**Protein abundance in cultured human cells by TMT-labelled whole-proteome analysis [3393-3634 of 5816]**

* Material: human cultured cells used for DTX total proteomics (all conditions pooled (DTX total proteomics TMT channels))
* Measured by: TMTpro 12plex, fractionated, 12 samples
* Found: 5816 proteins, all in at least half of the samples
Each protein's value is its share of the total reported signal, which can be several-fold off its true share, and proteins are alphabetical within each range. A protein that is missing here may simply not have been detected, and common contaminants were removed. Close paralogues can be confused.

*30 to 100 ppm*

| gene | accession | description |
| --- | --- | --- |
| AAGAB | Q6PD74 | Alpha- and gamma-adaptin-binding protein p34 |
| AAR2 | Q9Y312 | Protein AAR2 homolog |
| AARSD1 | Q9BTE6 | Alanyl-tRNA editing protein Aarsd1 |
| ABCB10 | Q9NRK6 | ATP-binding cassette sub-family B member 10, mitochondrial |
| ACADS | P16219 | Short-chain specific acyl-CoA dehydrogenase, mitochondrial |
| ACSF3 | Q4G176 | Malonate--CoA ligase ACSF3, mitochondrial |
| ACTR1B | P42025 | Beta-centractin |
| ADAM10 | O14672 | Disintegrin and metalloproteinase domain-containing protein 10 |
| ADD3 | Q9UEY8 | Gamma-adducin |
| AFF4 | Q9UHB7 | AF4/FMR2 family member 4 |
| AGTRAP | Q6RW13 | Type-1 angiotensin II receptor-associated protein |
| AHNAK | Q09666 | Neuroblast differentiation-associated protein AHNAK |
| ANKRD40 | Q6AI12 | Ankyrin repeat domain-containing protein 40 |
| ARF6 | P62330 | ADP-ribosylation factor 6 |
| ARHGEF2 | Q92974 | Rho guanine nucleotide exchange factor 2 |
| ARMC1 | Q9NVT9 | Armadillo repeat-containing protein 1 |
| ARPC1B | O15143 | Actin-related protein 2/3 complex subunit 1B |
| ATP5MF | P56134 | ATP synthase F(0) complex subunit f, mitochondrial |
| ATRIP | Q8WXE1 | ATR-interacting protein |
| BID | P55957 | BH3-interacting domain death agonist |
| BLOC1S1 | P78537 | Biogenesis of lysosome-related organelles complex 1 subunit 1 |
| BOLA3 | Q53S33 | BolA-like protein 3 |
| BRAP | Q7Z569 | BRCA1-associated protein |
| BRD8 | Q9H0E9 | Bromodomain-containing protein 8 |
| BRI3BP | Q8WY22 | BRI3-binding protein |
| BRSK2 | Q8IWQ3 | Serine/threonine-protein kinase BRSK2 |
| C18orf21 | Q32NC0 | UPF0711 protein C18orf21 |
| C1GALT1C1 | Q96EU7 | C1GALT1-specific chaperone 1 |
| C5orf22 | Q49AR2 | UPF0489 protein C5orf22 |
| CAPN2 | P17655 | Calpain-2 catalytic subunit |
| CCDC93 | Q567U6 | Coiled-coil domain-containing protein 93 |
| CCS | O14618 | Copper chaperone for superoxide dismutase |
| CD59 | P13987 | CD59 glycoprotein |
| CDC42BPB | Q9Y5S2 | Serine/threonine-protein kinase MRCK beta |
| CDK5RAP2 | Q96SN8 | CDK5 regulatory subunit-associated protein 2 |
| CDK8 | P49336 | Cyclin-dependent kinase 8 |
| CDK9 | P50750 | Cyclin-dependent kinase 9 |
| CDKN2C | P42773 | Cyclin-dependent kinase 4 inhibitor C |
| CHCHD2/CHCHD2P9 | Q9Y6H1 | Coiled-coil-helix-coiled-coil-helix domain-containing protein 2 |
| CHEK2 | O96017 | Serine/threonine-protein kinase Chk2 |
| COG3 | Q96JB2 | Conserved oligomeric Golgi complex subunit 3 |
| COG8 | Q96MW5 | Conserved oligomeric Golgi complex subunit 8 |
| COMMD2 | Q86X83 | COMM domain-containing protein 2 |
| COMMD3 | Q9UBI1 | COMM domain-containing protein 3 |
| COPS7A | Q9UBW8 | COP9 signalosome complex subunit 7a |
| COQ9 | O75208 | Ubiquinone biosynthesis protein COQ9, mitochondrial |
| COX7C | P15954 | Cytochrome c oxidase subunit 7C, mitochondrial |
| CRLF3 | Q8IUI8 | Cytokine receptor-like factor 3 |
| CTDSPL2 | Q05D32 | CTD small phosphatase-like protein 2 |
| DERA | Q9Y315 | Deoxyribose-phosphate aldolase |
| DNAJC12 | Q9UKB3 | DnaJ homolog subfamily C member 12 |
| DNAJC5 | Q9H3Z4 | DnaJ homolog subfamily C member 5 |
| DNPEP | Q9ULA0 | Aspartyl aminopeptidase |
| DNPH1 | O43598 | 5-hydroxymethyl-dUMP N-hydrolase |
| DOCK11 | Q5JSL3 | Dedicator of cytokinesis protein 11 |
| DPF2 | Q92785 | Zinc finger protein ubi-d4 |
| DPH7 | Q9BTV6 | Diphthine methyltransferase |
| DUS2 | Q9NX74 | tRNA-dihydrouridine(20) synthase [NAD(P)+]-like |
| ECT2 | Q9H8V3 | Protein ECT2 |
| ERCC4 | Q92889 | DNA repair endonuclease XPF |
| ERLIN1 | O75477 | Erlin-1 |
| ESPL1 | Q14674 | Separin |
| FAM8A1 | Q9UBU6 | Protein FAM8A1 |
| FLYWCH2 | Q96CP2 | FLYWCH family member 2 |
| FN3KRP | Q9HA64 | Ketosamine-3-kinase |
| GALM | Q96C23 | Galactose mutarotase |
| GALNT1 | Q10472 | Polypeptide N-acetylgalactosaminyltransferase 1 |
| GALNT7 | Q86SF2 | N-acetylgalactosaminyltransferase 7 |
| GAN | Q9H2C0 | Gigaxonin |
| GATD1 | Q8NB37 | Glutamine amidotransferase-like class 1 domain-containing protein 1 |
| GBE1 | Q04446 | 1,4-alpha-glucan-branching enzyme |
| GFM2 | Q969S9 | Ribosome-releasing factor 2, mitochondrial |
| GNA11/GNA14 | P29992 | Guanine nucleotide-binding protein subunit alpha-11 |
| GNAI1 | P63096 | Guanine nucleotide-binding protein G(i) subunit alpha-1 |
| GNAI2 | P04899 | Guanine nucleotide-binding protein G(i) subunit alpha-2 |
| GOLPH3L | Q9H4A5 | Golgi phosphoprotein 3-like |
| GPD1L | Q8N335 | Glycerol-3-phosphate dehydrogenase 1-like protein |
| GPX1 | P07203 | Glutathione peroxidase 1 |
| GRK6 | P43250 | G protein-coupled receptor kinase 6 |
| GRPEL2 | Q8TAA5 | GrpE protein homolog 2, mitochondrial |
| GSK3B | P49841 | Glycogen synthase kinase-3 beta |
| GTF2E1 | P29083 | General transcription factor IIE subunit 1 |
| GTPBP3 | Q969Y2 | 5-taurinomethyluridine-[tRNA] synthase subunit GTPB3, mitochondrial |
| GTSE1 | Q9NYZ3 | G2 and S phase-expressed protein 1 |
| HAUS1 | Q96CS2 | HAUS augmin-like complex subunit 1 |
| HAUS5 | O94927 | HAUS augmin-like complex subunit 5 |
| HDGFL3 | Q9Y3E1 | Hepatoma-derived growth factor-related protein 3 |
| HEY1 | Q9Y5J3 | Hairy/enhancer-of-split related with YRPW motif protein 1 |
| HIRIP3 | Q9BW71 | HIRA-interacting protein 3 |
| HMCES | Q96FZ2 | Abasic site processing protein HMCES |
| HOXB9 | P17482 | Homeobox protein Hox-B9 |
| HTATIP2 | Q9BUP3 | Protein HTATIP2 |
| IDH2 | P48735 | Isocitrate dehydrogenase [NADP], mitochondrial |
| IDH3G | P51553 | Isocitrate dehydrogenase [NAD] subunit gamma, mitochondrial |
| INA | Q16352 | Alpha-internexin |
| IRAK1 | P51617 | Interleukin-1 receptor-associated kinase 1 |
| ITPK1 | Q13572 | Inositol-tetrakisphosphate 1-kinase |
| ITSN2 | Q9NZM3 | Intersectin-2 |
| KCTD15 | Q96SI1 | BTB/POZ domain-containing protein KCTD15 |
| KIF1B | O60333 | Kinesin-like protein KIF1B |
| LACTB | P83111 | Serine beta-lactamase-like protein LACTB, mitochondrial |
| LMF2 | Q9BU23 | Lipase maturation factor 2 |
| LRRC57 | Q8N9N7 | Leucine-rich repeat-containing protein 57 |
| MCL1 | Q07820 | Induced myeloid leukemia cell differentiation protein Mcl-1 |
| MED16 | Q9Y2X0 | Mediator of RNA polymerase II transcription subunit 16 |
| MED20 | Q9H944 | Mediator of RNA polymerase II transcription subunit 20 |
| METTL13 | Q8N6R0 | eEF1A lysine and N-terminal methyltransferase |
| MGA | Q8IWI9 | MAX gene-associated protein |
| MGST1 | P10620 | Microsomal glutathione S-transferase 1 |
| MICU1 | Q9BPX6 | Calcium uptake protein 1, mitochondrial |
| MINDY3 | Q9H8M7 | Ubiquitin carboxyl-terminal hydrolase MINDY-3 |
| MPP2 | Q14168 | MAGUK p55 subfamily member 2 |
| MRPL16 | Q9NX20 | Large ribosomal subunit protein uL16m |
| MRPL23 | Q16540 | Large ribosomal subunit protein uL23m |
| MRPL35 | Q9NZE8 | Large ribosomal subunit protein bL35m |
| MRPL43 | Q8N983 | Large ribosomal subunit protein mL43 |
| MRPS17 | Q9Y2R5 | Small ribosomal subunit protein uS17m |
| MTERF3 | Q96E29 | Transcription termination factor 3, mitochondrial |
| MTPN | P58546 | Myotrophin |
| MVB12A | Q96EY5 | Multivesicular body subunit 12A |
| MYL6B | P14649 | Myosin light chain 6B |
| MYO18A | Q92614 | Unconventional myosin-XVIIIa |
| NDE1 | Q9NXR1 | Nuclear distribution protein nudE homolog 1 |
| NDUFA11 | Q86Y39 | NADH dehydrogenase [ubiquinone] 1 alpha subcomplex subunit 11 |
| NDUFA12 | Q9UI09 | NADH dehydrogenase [ubiquinone] 1 alpha subcomplex subunit 12 |
| NDUFS4 | O43181 | NADH dehydrogenase [ubiquinone] iron-sulfur protein 4, mitochondrial |
| NEMP1 | O14524 | Nuclear envelope integral membrane protein 1 |
| NFYB | P25208 | Nuclear transcription factor Y subunit beta |
| NFYC | Q13952 | Nuclear transcription factor Y subunit gamma |
| NOA1 | Q8NC60 | Nitric oxide-associated protein 1 |
| NPC2 | P61916 | NPC intracellular cholesterol transporter 2 |
| NPTN | Q9Y639 | Neuroplastin |
| NSUN4 | Q96CB9 | 5-cytosine rRNA methyltransferase NSUN4 |
| NT5C | Q8TCD5 | 5'(3')-deoxyribonucleotidase, cytosolic type |
| NUDT15 | Q9NV35 | Nucleotide triphosphate diphosphatase NUDT15 |
| NUDT16 | Q96DE0 | U8 snoRNA-decapping enzyme |
| NUDT3 | O95989 | Diphosphoinositol polyphosphate phosphohydrolase 1 |
| NXN | Q6DKJ4 | Nucleoredoxin |
| OPA3 | Q9H6K4 | Optic atrophy 3 protein |
| OTUD4 | Q01804 | OTU domain-containing protein 4 |
| PAFAH1B2 | P68402 | Platelet-activating factor acetylhydrolase IB subunit alpha2 |
| PAGR1 | Q9BTK6 | PAXIP1-associated glutamate-rich protein 1 |
| PAPOLG | Q9BWT3 | Poly(A) polymerase gamma |
| PARVB | Q9HBI1 | Beta-parvin |
| PCCA | P05165 | Propionyl-CoA carboxylase alpha chain, mitochondrial |
| PDCL | Q13371 | Phosducin-like protein |
| PDF | Q9HBH1 | Peptide deformylase, mitochondrial |
| PDSS2 | Q86YH6 | All trans-polyprenyl-diphosphate synthase PDSS2 |
| PIGS | Q96S52 | GPI-anchor transamidase component PIGS |
| PIGT | Q969N2 | GPI-anchor transamidase component PIGT |
| PIK3C3 | Q8NEB9 | Phosphatidylinositol 3-kinase catalytic subunit type 3 |
| PISD | Q9UG56 | Phosphatidylserine decarboxylase proenzyme, mitochondrial |
| PLBD2 | Q8NHP8 | Putative phospholipase B-like 2 |
| PLEKHA5 | Q9HAU0 | Pleckstrin homology domain-containing family A member 5 |
| PLXNA1 | Q9UIW2 | Plexin-A1 |
| POLA2 | Q14181 | DNA polymerase alpha subunit B |
| POLR2D | O15514 | DNA-directed RNA polymerase II subunit RPB4 |
| POLR3D | P05423 | DNA-directed RNA polymerase III subunit RPC4 |
| POLR3G | O15318 | DNA-directed RNA polymerase III subunit RPC7 |
| PPM1A | P35813 | Protein phosphatase 1A |
| PPP1CC | P36873 | Serine/threonine-protein phosphatase PP1-gamma catalytic subunit |
| PPP1R2/PPP1R2B | P41236 | Protein phosphatase inhibitor 2 |
| PRXL2A | Q9BRX8 | Peroxiredoxin-like 2A |
| PSMG3 | Q9BT73 | Proteasome assembly chaperone 3 |
| PTRHD1 | Q6GMV3 | Putative peptidyl-tRNA hydrolase PTRHD1 |
| QDPR | P09417 | Dihydropteridine reductase |
| RABGEF1 | Q9UJ41 | Rab5 GDP/GTP exchange factor |
| RB1CC1 | Q8TDY2 | RB1-inducible coiled-coil protein 1 |
| RBIS | Q8N0T1 | Ribosomal biogenesis factor |
| RBM5 | P52756 | RNA-binding protein 5 |
| RBM7 | Q9Y580 | RNA-binding protein 7 |
| REEP4 | Q9H6H4 | Receptor expression-enhancing protein 4 |
| RFK | Q969G6 | Riboflavin kinase |
| RIDA | P52758 | 2-iminobutanoate/2-iminopropanoate deaminase |
| RIPK1 | Q13546 | Receptor-interacting serine/threonine-protein kinase 1 |
| RMDN1 | Q96DB5 | Regulator of microtubule dynamics protein 1 |
| RNF181 | Q9P0P0 | E3 ubiquitin-protein ligase RNF181 |
| RNGTT | O60942 | mRNA-capping enzyme |
| RREB1 | Q92766 | Ras-responsive element-binding protein 1 |
| S100A11 | P31949 | Protein S100-A11 |
| SACS | Q9NZJ4 | Sacsin |
| SAR1B | Q9Y6B6 | Small COPII coat GTPase SAR1B |
| SBF1 | O95248 | Myotubularin-related protein 5 |
| SCAMP2 | O15127 | Secretory carrier-associated membrane protein 2 |
| SCARB2 | Q14108 | Lysosome membrane protein 2 |
| SCCPDH | Q8NBX0 | Saccharopine dehydrogenase-like oxidoreductase |
| SERPINB6 | P35237 | Serpin B6 |
| SETDB1 | Q15047 | Histone-lysine N-methyltransferase SETDB1 |
| SH3GLB2 | Q9NR46 | Endophilin-B2 |
| SHOC2 | Q9UQ13 | Leucine-rich repeat protein SHOC-2 |
| SLC37A4 | O43826 | Glucose-6-phosphate exchanger SLC37A4 |
| SLC4A7 | Q9Y6M7 | Sodium bicarbonate cotransporter 3 |
| SNAPC4 | Q5SXM2 | snRNA-activating protein complex subunit 4 |
| SNIP1 | Q8TAD8 | Smad nuclear-interacting protein 1 |
| SNRPC | P09234 | U1 small nuclear ribonucleoprotein C |
| SNUPN | O95149 | Snurportin-1 |
| SPECC1 | Q5M775 | Cytospin-B |
| SPR | P35270 | Sepiapterin reductase |
| STK24 | Q9Y6E0 | Serine/threonine-protein kinase 24 |
| STRN4 | Q9NRL3 | Striatin-4 |
| STX10 | O60499 | Syntaxin-10 |
| STX7 | O15400 | Syntaxin-7 |
| SYF2 | O95926 | Pre-mRNA-splicing factor SYF2 |
| SYNE1 | Q8NF91 | Nesprin-1 |
| TAF6 | P49848 | Transcription initiation factor TFIID subunit 6 |
| TATDN1 | Q6P1N9 | Deoxyribonuclease TATDN1 |
| TBCC | Q15814 | Tubulin-specific chaperone C |
| TIGAR | Q9NQ88 | Fructose-2,6-bisphosphatase TIGAR |
| TIMMDC1 | Q9NPL8 | Complex I assembly factor TIMMDC1, mitochondrial |
| TJAP1 | Q5JTD0 | Tight junction-associated protein 1 |
| TMED4 | Q7Z7H5 | Transmembrane emp24 domain-containing protein 4 |
| TMED8 | Q6PL24 | Protein TMED8 |
| TMEM161A | Q9NX61 | Transmembrane protein 161A |
| TMEM263 | Q8WUH6 | Transmembrane protein 263 |
| TOMM22 | Q9NS69 | Mitochondrial import receptor subunit TOM22 homolog |
| TPMT | P51580 | Thiopurine S-methyltransferase |
| TPRKB | Q9Y3C4 | EKC/KEOPS complex subunit TPRKB |
| TRAPPC4 | Q9Y296 | Trafficking protein particle complex subunit 4 |
| TRIP11 | Q15643 | Thyroid receptor-interacting protein 11 |
| TSEN34 | Q9BSV6 | tRNA-splicing endonuclease subunit Sen34 |
| TSPAN6 | O43657 | Tetraspanin-6 |
| TWF2 | Q6IBS0 | Twinfilin-2 |
| UBE2A | P49459 | Ubiquitin-conjugating enzyme E2 A |
| UBE2G2 | P60604 | Ubiquitin-conjugating enzyme E2 G2 |
| UBE2J1 | Q9Y385 | Ubiquitin-conjugating enzyme E2 J1 |
| UBR2 | Q8IWV8 | E3 ubiquitin-protein ligase UBR2 |
| UFSP2 | Q9NUQ7 | Ufm1-specific protease 2 |
| USP16 | Q9Y5T5 | Ubiquitin carboxyl-terminal hydrolase 16 |
| USP22 | Q9UPT9 | Ubiquitin carboxyl-terminal hydrolase 22 |
| USP47 | Q96K76 | Ubiquitin carboxyl-terminal hydrolase 47 |
| USP8 | P40818 | Ubiquitin carboxyl-terminal hydrolase 8 |
| VPS13A | Q96RL7 | Intermembrane lipid transfer protein VPS13A |
| VPS33B | Q9H267 | Vacuolar protein sorting-associated protein 33B |
| VPS35L | Q7Z3J2 | VPS35 endosomal protein-sorting factor-like |
| VTI1B | Q9UEU0 | Vesicle transport through interaction with t-SNAREs homolog 1B |
| WASL | O00401 | Actin nucleation-promoting factor WASL |
| WDR26 | Q9H7D7 | WD repeat-containing protein 26 |
| YES1 | P07947 | Tyrosine-protein kinase Yes |
| YTHDF1 | Q9BYJ9 | YTH domain-containing family protein 1 |
| ZHX1 | Q9UKY1 | Zinc fingers and homeoboxes protein 1 |
| ZNF503 | Q96F45 | Zinc finger protein 503 |
| ZNRD2 | O60232 | Protein ZNRD2 |